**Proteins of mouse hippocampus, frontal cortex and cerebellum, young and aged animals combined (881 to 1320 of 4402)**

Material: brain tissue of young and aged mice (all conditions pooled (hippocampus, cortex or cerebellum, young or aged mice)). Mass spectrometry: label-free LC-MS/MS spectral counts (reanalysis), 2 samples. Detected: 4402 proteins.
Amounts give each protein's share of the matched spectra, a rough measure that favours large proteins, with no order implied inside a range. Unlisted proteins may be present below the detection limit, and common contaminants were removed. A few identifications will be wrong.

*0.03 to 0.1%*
  Arhgap26
  Atp5pd
  Cacna2d2
  Cntn2
  Eif4g1
  Kalrn
  Nipsnap1
  Ppp3r1
  Rps6ka5
  Specc1
  Thrap3

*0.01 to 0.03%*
  Abcb1a
  Abcf2
  Abhd12
  Acad8
  Acat2
  Acin1
  Acot11
  Acot13
  Acsl1
  Actr3
  Adam22
  Adcy9
  Adgrl3
  Adh5
  Adsl
  Adss1
  Agap2
  Ago2
  Ahcyl2
  Ahsa1
  Aip
  Ak3
  Akap5
  Akr1b10
  Alcam
  Aldh18a1
  Alg2
  Ampd3
  Anxa7
  Ap1g1
  Ap3m2
  Api5
  Appl1
  Appl2
  Arcn1
  Arhgap1
  Arhgap32
  Arhgap44
  Arhgef12
  Arhgef33
  Arl3
  Arrb1
  As3mt
  Asns
  Ass1
  Atl2
  Atp2a3
  Atp9a
  Brsk1
  Btbd8
  Cacna1a
  Cacnb4
  Cacybp
  Camk1
  Camk2d
  Camk2g
  Camkk2
  Camsap3
  Capn1
  Capn5
  Caprin1
  Cars1
  Ccar1
  Ccar2
  Ccdc93
  Cdc37
  Cdk5
  Cep170b
  Chd4
  Chmp4b
  Ckap4
  Clint1
  Cltb
  Clu
  Cnksr2
  Copg1
  Cops5
  Coro1b
  Cox6c
  Cpe
  Cpne6
  Cpne7
  Csrp1
  Ctnnb1
  Ctnnd2
  Ctsd
  Cttnbp2
  Cyfip1
  Dbi
  Dbnl
  Dbt
  Ddx19a
  Ddx39b
  Ddx42
  Ddx46
  Ddx6
  Dgkb
  Dgkg
  Dip2c
  Dis3l2
  Dlgap4
  Dpp10
  Drg2
  Dstn
  Dync1li2
  Eef1a1
  Eef1b
  Eef1d
  Ehbp1
  Eif2s2
  Eif3d
  Eif3e
  Eif3j1
  Eif4a1
  Eif5a
  Eif5b
  Elavl3
  Elmo2
  Emc1
  Eml1
  Enah
  Erlin2
  Ermn
  Erp29
  Etf1
  Etfdh
  Exoc2
  Exoc5
  Fabp5
  Fahd2a
  Fam98b
  Fga
  Fkbp3
  Fkbp8
  Fn3krp
  Fry
  Fscn1
  Fubp1
  G3bp2
  G6pdx
  Gabarapl2
  Gabbr2
  Gapvd1
  Gars1
  Gart
  Gda
  Gga3
  Gja1
  Glyr1
  Gna11
  Gna13
  Gnaq
  Gnaz
  Gng2
  Golga3
  Gpm6b
  Gria1
  Gria4
  Grin2a
  Grk2
  Grm1
  Grpel1
  Gsta4
  Gstk1
  Gsto1
  H2az1
  H2bc18
  Hbb-b2
  Hcfc1
  Hcn1
  Hgs
  Hibch
  Hip1
  Hnrnpf
  Hnrnpul1
  Homer3
  Hprt1
  Hsd17b4
  Hspa1b
  Hspa2
  Hspe1
  Ilf2
  Impa1
  Inpp4a
  Ipo9
  Iqgap1
  Ivd
  Kcnab2
  Kcnip4
  Kcnma1
  Kif3a
  Kif3b
  Kif5a
  Kifap3
  Kifbp
  Kpna3
  Lactb
  Lancl1
  Lancl2
  Larp1
  Lgi1
  Limch1
  Lnpep
  Lnpk
  Lrpap1
  Luc7l2
  Luzp1
  Lyn
  Madd
  Mag
  Map7d2
  Mapk8
  Mapk8ip3
  Mapre1
  Mark2
  Mat2a
  Mat2b
  Me2
  Mia3
  Mlec
  Mmut
  Mon2
  Mpp3
  Mprip
  Mras
  Msn
  Mtch2
  Mtdh
  Mtmr1
  Mtmr7
  Mtx2
  Mybbp1a
  Myl6
  Naa35
  Nae1
  Nans
  Nars1
  Nck1
  Ndrg4
  Ndufa12
  Ndufa13
  Ndufa6
  Ndufa8
  Ndufa9
  Ndufb5
  Ndufb8
  Ndufb9
  Ndufs3
  Nedd4l
  Negr1
  Nipsnap2
  Nono
  Nptn
  Nrxn1
  Nsfl1c
  Nt5c3a
  Nt5dc3
  Ntm
  Nucb1
  Opcml
  Osbp
  Osbpl6
  Pacsin2
  Paics
  Pank4
  Pcbp2
  Pcdh1
  Pcyt2
  Pdap1
  Pde2a
  Pebp1
  Pfn1
  Pgd
  Pgrmc1
  Phgdh
  Phkb
  Picalm
  Pik3r4
  Plaa
  Plcb3
  Plcl2
  Plp1
  Plxna1
  Pnn
  Pnpt1
  Polr2a
  Ppp1r7
  Ppp2r5e
  Prex1
  Prkar2a
  Prkcsh
  Prpf19
  Prpf6
  Prrc2c
  Prune1
  Psap
  Psma1
  Psma5
  Psma6
  Psmc6
  Psmd13
  Psmd3
  Psme1
  Ptk2
  Ptpra
  Ptprd
  Ptprn2
  Ptprs
  Pura
  Rab11fip5
  Rab35
  Rabl6
  Rack1
  Rala
  Rangap1
  Rap1gap2
  Rapgef4
  Rasgrf1
  Rbbp4
  Rbm25
  Rbm26
  Reps1
  Rgs6
  Rhoa
  Rmdn3
  Rnf214
  Rogdi
  Rpl10
  Rpl10a
  Rpl12
  Rpl13
  Rpl26
  Rpl31
  Rpl5
  Rpl6
  Rpl7a
  Rps12
  Rps16
  Rps2
  Rps6
  Rps8
  Ruvbl1
  Sae1
  Safb
  Sart3
  Scai
  Scamp1
  Scamp5
  Scfd1
  Scrn3
  Sec23ip
  Sec31a
  Septin2
  Septin6
  Serpina3k
  Sestd1
  Sgip1
  Sh3glb2
  Shroom2
  Skt
  Slc2a3
  Smarce1
  Smu1
  Snrnp70
  Snrpd2
  Snx4
  Sod1
  Sorbs1
  Sorbs2
  Sparcl1
  Srm
  Srp54
  Srrt
  Ssb
  Stam
  Stim1
  Stk24
  Strn
  Stxbp5l
  Supt5h
  Sv2b
  Syp
  Syt12
  Syt2
  Syt7
  Tacc1
  Taok1
  Tardbp
  Tdrkh
  Tfam
  Tmem65
  Tmpo
  Tmx3
  Tpm1
  Tppp
  Traf3
  Trappc10
  Tst
  Tubb2a
  Tubb5
  Twf1
  Txnl1
  Txnrd1
  Txnrd2
  U2surp
  Uba6
  Ube2v2
  Ube3a
  Ubtf
  Ubxn6
  Uqcrfs1
  Usp8
  Vac14
  Vapa
  Vcan
  Vps11
  Vps26a
  Vps26b
  Vps41
  Vwa5a
  Wbp11
  Wdfy3
  Wdr44
  Wdr48
  Wdr82
  Wnk1
  Xpnpep1
  Xpo7
  Zfr